== ETFDH, Electron transfer flavoprotein-ubiquinone oxidoreductase, Chlorocebus sabaeus [A0A0D9S1U6] ==

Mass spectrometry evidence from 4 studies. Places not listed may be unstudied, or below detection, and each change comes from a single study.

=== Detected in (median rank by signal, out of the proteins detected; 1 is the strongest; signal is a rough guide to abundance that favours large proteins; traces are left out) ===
  Vero E6 cells: rank 2600 of 5100 (2 studies, 2300 to 2900)
  Vero E6 cells (Chlorocebus sabaeus with Severe acute respiratory syndrome coronavirus 2): rank 2800 of 4400 (3 studies, 2100 to 3000)
  COS-7 cells: rank 3900 of 7900 (1 study)